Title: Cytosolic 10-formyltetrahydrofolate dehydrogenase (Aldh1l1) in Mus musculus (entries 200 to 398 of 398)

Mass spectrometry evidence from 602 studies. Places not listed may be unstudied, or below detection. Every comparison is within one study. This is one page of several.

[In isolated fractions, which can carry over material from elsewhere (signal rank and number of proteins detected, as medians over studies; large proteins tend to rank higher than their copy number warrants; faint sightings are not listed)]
- liver, cytoplasm	no. 5 of 6600 (1 study)
- liver, extracellular vesicles	no. 5 of 1400 (1 study)
- liver, post-nuclear supernatant	no. 14 of 3800 (1 study)
- liver, ribosomes	no. 6 of 280 (1 study)
- hepatocytes, culture medium	no. 31 of 1400 (1 study)
- liver, membranes	no. 61 of 3500 (1 study)
- liver, nuclear extract	no. 85 of 6500 (1 study)
- primary hepatocytes, culture medium	no. 64 of 2900 (1 study)
- primary hepatocytes, insoluble fraction	no. 58 of 2200 (1 study)
- kidney, extracted fraction	no. 62 of 2300 (1 study)
- cortical cultures, culture medium	no. 86 of 2500 (1 study)
- astrocytes, culture medium	no. 100 of 3400 (1 study)
- Melan-A cells, extracellular vesicles	no. 51 of 830 (1 study)
- cortical cultures, culture medium (Mus musculus with Human alphaherpesvirus 1)	no. 110 of 2600 (1 study)
- gonadal white adipocytes, culture medium	no. 240 of 6900 (1 study)
- liver, nucleus	no. 160 of 2800 (1 study)
- cancer-associated fibroblasts, culture medium	no. 200 of 3400 (1 study)
- AML12 cells, extracellular vesicles	no. 55 of 240 (1 study)
- brain, synaptic vesicles	no. 200 of 3100 (1 study)
- kidney, integral membranes	no. 160 of 1700 (1 study)
- cortical neurons, membranes	no. 180 of 1900 (1 study)
- small intestine, extracellular vesicles	no. 120 of 900 (1 study)
- 67NR cells, extracellular vesicles	no. 92 of 510 (1 study)
- cerebral cortex, synaptoneurosomes	no. 320 of 5500 (2 studies, 250 to 400)
- brain, synaptoneurosomes	no. 290 of 4300 (1 study)
- striatum synaptosomes, synaptosomes	no. 220 of 2500 (1 study)
- kidney, ribosomes	no. 87 of 310 (1 study)
- liver, mitochondria	no. 240 of 2200 (3 studies, 92 to 320)
- cultured cancer cell lines, extracellular vesicles	no. 190 of 1400 (1 study)
- kidney, nuclear extract	no. 430 of 7200 (1 study)
- spinal cord, insoluble fraction	no. 340 of 3800 (1 study)
- brain, membranes	no. 340 of 3600 (4 studies, 290 to 950)
- hippocampus, cytosol	no. 570 of 7800 (1 study)
- cerebral cortex, cytosol	no. 650 of 8200 (1 study)
- hippocampus, FACS-sorted mossy fiber synaptosomes	no. 360 of 2400 (1 study)
- brain, extracellular vesicles	no. 350 of 2100 (3 studies, 230 to 880)
- lung, extracellular vesicles	no. 470 of 3600 (1 study)
- synaptosomes	no. 390 of 2300 (2 studies, 370 to 410)
- liver, extracellular matrix	no. 440 of 2800 (1 study)
- cerebellum, synaptic membranes	no. 450 of 3000 (1 study)
- cerebral cortex, synaptosomes	no. 750 of 8100 (1 study)
- cortical neurons, axons	no. 290 of 1100 (1 study)
- 9091 pancreatic cancer cells, culture medium	no. 530 of 2700 (1 study)
- brain, synaptosomes	no. 440 of 1800 (1 study)
- brain, mitochondria	no. 550 of 2700 (2 studies, 400 to 690)
- cerebral cortex, synaptic fraction	no. 450 of 1700 (1 study)
- B16-F1 cells, extracellular vesicles	no. 430 of 1500 (1 study)
- hippocampus, synaptosomes	no. 750 of 4000 (4 studies, 580 to 1100)
- frontal cortex, synaptosomes	no. 720 of 3100 (1 study)
- pancreatic cancer cells, culture medium	no. 700 of 2800 (1 study)
- brain microvessels, microvascular fragments	no. 1300 of 9100 (1 study)
- striatum, synaptosomes	no. 1200 of 7800 (1 study)
- inferior colliculus, synaptosome-enriched P2 fraction	no. 940 of 4700 (1 study)
- retina, membranes	no. 880 of 4200 (1 study)
- pluripotent stem cells, chromatin	no. 1200 of 5600 (1 study)
- gastrocnemius muscle, soluble fraction	no. 1200 of 4300 (1 study)
- brain and spinal cord, myelin	no. 1300 of 4400 (1 study)
- lung, nuclear extract	no. 1700 of 7400 (1 study)
- bone marrow, cytoplasm	no. 2100 of 8000 (1 study)

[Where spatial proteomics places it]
- cytoplasm	liver

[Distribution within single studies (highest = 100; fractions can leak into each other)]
- liver mitochondria 100, kidney mitochondria 13, heart mitochondria 1, brown adipose tissue mitochondria 1
- liver 100, kidney 44, lung 33, skeletal muscle 32, down to spleen 23
- liver 100, kidney 32, brain 14
- intestinal villus 100, intestinal crypt (Paneth cell-enriched) 17, intestinal smooth muscle 12
- kidney 100, spleen 1, lung 1, thymus 1
- tendon 100, muscle-tendon junction 27, skeletal muscle 27
- microglia 100, BV-2 cells 19, cultured microglia 12
- cerebellum 100, cerebral cortex 54, hippocampus 44
- liver 100, kidney 24, brain 11
- liver 100, kidney 38, subcutaneous white adipose tissue 26, gonadal adipose tissue 24, down to bone marrow 1
- dorsal spinal cord 100, sciatic nerve 52, dorsal root ganglion 23, paw skin 16

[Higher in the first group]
- secreted proteins in concentrated culture supernatant of mouse 9091 pancreatic cancer cells; trametinib plus nintedanib (3 days) vs untreated: 1.9x (n=3)
- adipocyte-derived extracellular vesicles from epididymal white adipose tissue of male C57BL/6J mice, isolated by size-exclusion chromatography; obese vs lean mice, SEC-isolated AdEVs: 3.3x (n=4)
- biceps femoris muscle of young mice; voluntary wheel running vs sedentary, female mice at ZT16: 1.8x (n=3)
- blastocysts from C57BL/6J female x PWK/PhJ male mice, cultured in vitro from 8-cell embryos vs full-grown oocytes of C57BL/6J female mice; blastocyst vs full-grown oocyte: 4.8x (n=2)
- single pre-implantation mouse embryos; mTOR inhibitor (5 days) vs normal E4.5: 1.8x (n=4)
- single pre-implantation mouse embryos; L-carnitine vs none, both under mTOR inhibitor for 2 days: 2.1x (n=5)
- single pre-implantation mouse embryos; L-carnitine vs none, both under mTOR inhibitor for 5 days: 2.4x (n=4)
- blood plasma of haptoglobin-knockout mice; 5 days after Trypanosoma brucei brucei infection vs before infection, in haptoglobin-knockout mice: quantified only in Hp-/-, infected (n=4)
- C2C12 mouse myotubes; T-cadherin siRNA vs control siRNA: 1.8x (n=4)
- cultured Kras-driven mouse cancer cells (PMXS vector control line); 24 h starvation vs untreated: 1.7x (n=3)
- activated CD8+ T cells isolated from spleen and lymph nodes of mice; D-alpha-hydroxybutyrate vs control: quantified only in DAHB (n=3)
- corpus callosum of mice; lysolecithin lesion at 7 dpi vs no injection: 1.7x (n=4)
- corpus callosum of mice; lysolecithin lesion at 14 dpi vs no injection: 1.9x (n=5)
- mouse embryonic fibroblasts and early iPSC colonies during reprogramming with Yamanaka factors; CYLD-deficient vs wild-type, day 3 of reprogramming: 2.3x (n=3)
- 46C mouse embryonic stem cells; 2i + LIF medium vs serum + LIF medium: 2.8x (n=2)
- gastrocnemius muscle of young mice; voluntary wheel running vs sedentary, male mice at ZT4: 1.7x (n=3)
- mouse embryonic stem cell-derived gastruloids; 96 h vs 0 h: 1.5x (n=3)
- Hoxb8-derived mouse macrophages; Borcs7 knockout vs vector control: 1.6x (n=8)
- mini-gut organoids grown from mouse Lgr5+ intestinal stem cells in Matrigel; differentiated enterocyte-like state (Wnt inhibition with IWP-2) vs crypt-like state (Wnt stimulation with CHIR99021): 2.5x (n=3)
- mini-gut organoids grown in Matrigel from mouse Lgr5+ intestinal stem cells; differentiated (Wnt inhibition, IWP-2) vs crypt-like (Wnt stimulation, CHIR99021): 2.5x (n=3)
- small intestinal organoids from VillinCreER T2 Cdk8 flox/flox Cdk19 knockout mice; 4-OHT-induced Cdk8 deletion (Cdk8/19 knockout) vs ethanol vehicle: 1.8x (n=3)
- kidney of C57BL/6J mice; 4 weeks vs 1 week of age: 5.5x (n=10)
- liver of male C57BL/6 mice; NPLC0393 vs no NPLC0393, both with CCl4: 1.3x (n=3)
- liver of C57BL/6J mice; 4 weeks vs 1 week of age: 3.7x (n=10)
- mouse macrophages in culture; Neisseria OMVs (50 µg/mL, 24 h) vs PBS: 1.5x (n=3)
- allograft tumors of mouse melanoma cells grown in C57BL/6 mice; Ndufs4 knockout vs non-targeting control: 1.4x (n=4)
- CD11b-positive microglia isolated from cerebrum of mice; APP NL-G-F knock-in vs wild type, 12 months old: 1.9x (n=3)
- oocyte-like cells (mini-oocytes) induced in culture from mouse embryonic stem cells vs fully grown oocytes collected from ovaries of mice; 4F mini-oocytes (day 21) vs in vivo fully grown oocytes: 2.5x (n=3)
- oocyte-like cells (mini-oocytes) induced in culture from mouse embryonic stem cells vs fully grown oocytes collected from ovaries of mice; 8F mini-oocytes (day 21) vs in vivo fully grown oocytes: 2.4x (n=3)
- neocortex lysate of CD-1 mice; E15.5 vs E14: 12x (n=3)
- neocortex lysate of CD-1 mice; P0 vs E17: 3.7x (n=3)
- oocytes isolated from mouse ovaries; postnatal day 15 vs day 10: 1.7x (n=6)
- proximal colon of mice; treated vs untreated: 2x (n=8)
- retina of Gpatch11 wild-type and mutant mice, total lysate (input); homozygous Gpatch11 exon 4 deletion mutant vs wild type: 1.6x (n=4)
- neural retina of mice; AdipoR1 knockout vs wild type: 3.3x (n=6)
- retinas of adult C57BL/6J mice; Rho P23H/WT retinitis pigmentosa model vs wild type: 1.8x (n=8)
- retina of dark-reared C57BL/6J mice at about postnatal day 37; rd10 retinal degeneration vs wild type, both dark-reared: 2.4x (n=4)
- retinas of young adult C57BL/6J mice raised in the dark until P28 then in cyclic light; rd10 retinal degeneration vs wild type: 2.6x (n=6)
- sorted male germ cells from mouse testis; early diplotene vs late pachytene spermatocytes: 2.1x (n=3)
- spleen of C57BL/6J mice; 4 weeks vs 1 week of age: 2.3x (n=10)
- testes of adult mice; Mov10l1 conditional knockout vs littermate control: 2.1x (n=5)
- testis of six-week-old male C57 mice; NHWD870 (4 mg/kg, 3 weeks) vs untreated: 1.3x (n=3)

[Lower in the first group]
- 3T3-L1 adipocytes differentiated in culture; Lactobacillus reuteri lysate vs untreated, day 8 of differentiation: 5.2x (n=4)
- interscapular brown adipose tissue of mice; high-fat diet vs normal chow diet: 1.8x (n=4)
- brown adipose tissue of mice; 12 weeks high-fat diet vs chow diet, in wild type: 1.8x (n=4)
- colon of adult C57BL/6 mice; DSS-induced colitis vs healthy control: 2x (n=2)
- EpCAM+ colonic epithelial cells sorted from distal colon of C57BL/6 mice; wild-type C. rodentium-attached cells (6 dpi) vs uninfected: 2x (n=3)
- EpCAM+ colonic epithelial cells sorted from distal colon of C57BL/6 mice; CRM12 C. rodentium-attached cells (6 dpi) vs uninfected: 2.1x (n=3)
- EpCAM+ colonic epithelial cells sorted from distal colon of C57BL/6 mice; C. rodentium-attached vs non-attached cells, wild-type infection at 6 dpi: 1.4x (n=3)
- EpCAM+ colonic epithelial cells sorted from distal colon of C57BL/6 mice; C. rodentium-attached vs non-attached cells, CRM12 infection at 6 dpi: 1.6x (n=3)
- mouse embryonic stem cells (E14TG2a) differentiated towards epiblast-like cells; 24 h of epiblast-like cell induction vs untreated: 2.3x (n=4)
- mouse embryonic stem cells (E14TG2a) differentiated towards epiblast-like cells; 48 h of epiblast-like cell induction vs untreated: 12x (n=4)
- mouse embryonic stem cells (E14TG2a) differentiated towards epiblast-like cells; 72 h of epiblast-like cell induction vs untreated: 37x (n=4)
- mouse E14Tg2a embryonic stem cells; serum/LIF steady state vs 2iL ground state: 100x (n=3)
- mouse E14Tg2a embryonic stem cells; epiblast-like stem cells (72 h) vs 2iL ground state: 130x (n=3)
- mouse E14Tg2a embryonic stem cells; 2iL to serum/LIF for 1 day vs 2iL: 3.7x (n=3)
- mouse E14Tg2a embryonic stem cells; 2iL to serum/LIF for 3 days vs 2iL: 110x (n=3); this study has 2 more such comparisons
- epiblast-like cells differentiated for 48 h from mouse J1 embryonic stem cells vs naive mouse J1 embryonic stem cells cultured in 2i/LIF; epiblast-like cells (48 h differentiation) vs naive embryonic stem cells, both wild type: 4.1x (n=3)
- epididymal visceral white adipose tissue of mice; 8 weeks high-fat diet vs 8 weeks regular chow: 7x (n=5)
- epididymal visceral white adipose tissue of mice; 4 weeks high-fat diet then 4 weeks chow vs 8 weeks regular chow: 6.4x (n=5)
- mouse embryonic stem cell-derived gastruloids; 48 h vs 0 h: quantified only in 0 h (n=3)
- mouse embryonic stem cell-derived gastruloids; 72 h vs 0 h: quantified only in 0 h (n=3)
- medium conditioned for 24 h by gonadal white adipose tissue adipocytes from high-fat-diet-fed mice; medium from Atg7 knockout adipocytes vs medium from wild type adipocytes, both on high-fat diet: 3.1x (n=4)
- heart tissue of mice; heterozygous Chchd10 mutant knock-in vs wild type: 1.3x (n=4)
- NP-40 soluble fraction of left ventricles of 14-17 week old mice; Rbm20 R636Q knock-in vs wild type: 1.3x (n=6)
- organotypic hippocampal slice cultures from C57BL/6 mouse pups; Sindbis-eGFP vector (72 h) vs PBS injection: 1.5x (n=6)
- intestinal epithelial cells isolated from the colon of mice; wild-type Citrobacter rodentium infection vs uninfected: 1.6x (n=2)
- extracellular vesicles from J774 mouse macrophage cultures; Coxiella burnetii infection vs uninfected: 1.5x
- kidney of adult mice; unilateral ureteral obstruction vs sham operation: 4.6x (n=5)
- mitochondria isolated from liver of adult C3H/HeJ mice; DEN-induced tumor vs saline-treated liver: 3.2x (n=8)
- mitochondria isolated from liver of adult C3H/HeJ mice; DEN-induced tumor vs nontumor tissue of DEN-treated mice: 2.4x (n=9)
- livers of 5-week-old HyD-LIR flox/flox mice; hepatocyte-specific HyD-LIR-Venus expression (Alb-Cre) vs HyD-LIR flox/flox control without Cre: 1.3x
- liver of C57BL/6N-background mice; Apc/Smad4 intestinal cancer cachexia vs wild-type littermates, males: 1.3x (n=2)
- liver of mice; CDAHFD vs regular chow: 1.8x (n=6)
- liver of male C57BL/6 mice; CCl4 vs olive oil control: 1.6x (n=3)
- liver of LAP-tTA/tetO-MYC mice; MYC-driven hepatocellular carcinoma (MYC on) vs normal liver (MYC off): 11x (n=9)
- liver of adult male C57BL/6J mice; high-fat diet alternating with ketogenic diet vs high-fat diet alone: 1.5x (n=2)
- liver of mice; advanced NASH (fibrotic) vs normal: 1.9x (n=8)
- peptidisc membrane protein library from liver of mice; high-fat diet with ethanol in drinking water vs untreated: 3.4x (n=3)
- liver of mice; liver-specific Lonp1 knockout vs wild type: 2.3x (n=3)
- oocytes isolated from mouse ovaries; postnatal day 21 vs day 15: 1.6x (n=6)
- cultured NG2-positive pericytes from mouse skin; siRNA knockdown vs negative control siRNA: 1.6x (n=3)
- right ventricle of mice; Pkp2 conditional knockout vs control: 1.3x (n=5)
- sciatic nerve of 4-week-old male mice; spared nerve injury vs sham surgery, 14 days after: 1.5x (n=6)
- sorted male germ cells from mouse testis; zygotene vs leptotene spermatocytes: 2.1x (n=3)
- testis of 11-month-old male mice; human aromatase overexpression (AROM+) vs wild type: 2.4x (n=3)

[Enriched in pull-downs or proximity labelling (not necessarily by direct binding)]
- anti-GR chromatin pull-downs from liver of mice on a low-fat diet vs anti-IgG chromatin pull-downs from liver of mice on a low-fat diet; GR ChIP vs IgG ChIP, low-fat diet: 16x (n=3)
- anti-GR chromatin pull-downs from liver of mice on a high-fat diet vs anti-IgG chromatin pull-downs from liver of mice on a high-fat diet; GR ChIP vs IgG ChIP, high-fat diet: 15x (n=3)
- anti-CerS2 immunoprecipitates from liver of mice; anti-CerS2 immunoprecipitation from wild-type vs CerS2-null liver: 2.9x (n=9)
- pull-downs with biotinylated peptides from sciatic nerve axoplasm of mice; R3 peptide pull-down vs A3 control peptide pull-down: 19x (n=3)
- pull-downs with biotinylated peptides from sciatic nerve axoplasm of mice; R4 peptide pull-down vs N4 control peptide pull-down: quantified only in R4 peptide (n=3)

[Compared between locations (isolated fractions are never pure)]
- Mus musculus; abscess interface vs cortex, 10 days post infection: 15x lower (n=2)
- Mus musculus; brain capillary fraction vs whole brain lysate: 6.4x lower (n=4)
- Mus musculus; isolated brain endothelial cells vs full brain tissue: 4.8x lower (n=4)
- Mus musculus synaptic membranes; cerebellum vs hippocampus, males: 2.5x higher (n=4)
- Mus musculus; GFP-positive interneurons vs GFP-negative cells, both from sham mice: 1.8x lower (n=6)
- Mus musculus; cTECs vs mTECs: 2x higher (n=3)
- Mus musculus; distal vs proximal colon epithelium: 22x higher (n=4)
- Mus musculus; dorsal spinal cord vs dorsal root ganglia: 4.4x higher (n=6)
- FACS-sorted cells from mouse embryonic stem cell-derived gastruloids; BFP-positive vs reporter-negative cells: 5.6x higher (n=3)
- FACS-sorted cells from mouse embryonic stem cell-derived gastruloids; RFP-positive vs reporter-negative cells: 11x higher (n=3)
- laser-capture microdissected regions of mouse small intestine; crypt region (Paneth cell-enriched) vs villi: 5.5x lower (n=3)
- Mus musculus mitochondria; kidney vs liver: 7.4x lower (n=5)
- Mus musculus ribosomes; kidney vs liver: 3.9x lower (n=4)
- Mus musculus; kidney vs brain: 2.3x higher (n=2)
- Mus musculus; kidney vs brain: 2.1x higher (n=2)
- Mus musculus nuclear extract; kidney vs liver, ZT4: 4.6x lower (n=3)
- Mus musculus nuclear extract; kidney vs liver, ZT7: 2.5x lower (n=3)
- Mus musculus nuclear extract; kidney vs liver, ZT10: 3.2x lower (n=3)
- Mus musculus; abscess vs cortex, 4 days post infection: 3.2x lower (n=3)
- Mus musculus; abscess vs cortex, 10 days post infection: 8x lower (n=2)
- Mus musculus; Lgr5-high cells vs Lgr5-low cells: 1.9x lower (n=12)
- Mus musculus mitochondria; liver vs heart: 170x higher (n=5)
- hepatocytes sorted by CD73 and E-cadherin from mouse liver; lobule layer 8 vs lobule layer 1: 1.9x higher (n=5)
- Mus musculus; liver vs kidney: 2.3x higher (n=4)
- Mus musculus; liver vs brain: 7.2x higher (n=2)
- Mus musculus liver; pericentric heterochromatin vs whole nuclei, liver: 110x lower (n=3)
- Mus musculus; liver vs brain: 8.6x higher (n=2)
- Mus musculus; lung vs kidney: 780x lower (n=3)
- Mus musculus membranes; lung vs liver: 220x lower (n=3)
- Mus musculus nuclear extract; lung vs liver, ZT7: 19x lower (n=3)
- Mus musculus nuclear extract; lung vs liver, ZT10: 64x lower (n=3)
- Mus musculus; preCFU-E vs preMegE, both wild type: 2.7x lower (n=3)
- Mus musculus; outer nuclear layer vs photoreceptor segments, in control mice: 14x higher (n=6)
- soleus muscle of mice, dissected into parts; tendon vs central muscle: 3.4x higher (n=4)
- soleus muscle of mice, dissected into parts; tendon vs muscle-tendon junction: 4x higher (n=4)

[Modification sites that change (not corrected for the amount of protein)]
- S678 phosphorylation (Q8R0Y6): mouse Ba/F3 pro-B cells expressing JAK2; JAK2 V617F vs wild-type JAK2, both untreated: quantified only in V617F untreated (n=4)
- S678 phosphorylation (Q8R0Y6): mouse Ba/F3 pro-B cells expressing JAK2; ruxolitinib and EPO vs EPO alone, wild-type JAK2: 1.9x lower (n=4)